**LOC107896576 14-3-3-like protein GF14 iota in Gossypium hirsutum [A0A1U8ILK6]**

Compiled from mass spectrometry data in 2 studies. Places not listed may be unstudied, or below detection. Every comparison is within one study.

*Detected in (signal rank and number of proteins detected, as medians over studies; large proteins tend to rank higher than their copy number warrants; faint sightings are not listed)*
• mature pollen | no. 41 of 4400 (1 study)
• pollen, binucleate microspore stage | no. 180 of 4500 (1 study)
• pollen | no. 110 of 810 (1 study)
• pollen, uninucleate microspore stage | no. 1700 of 4400 (1 study)
• pollen, tetrad stage | no. 1900 of 4400 (1 study)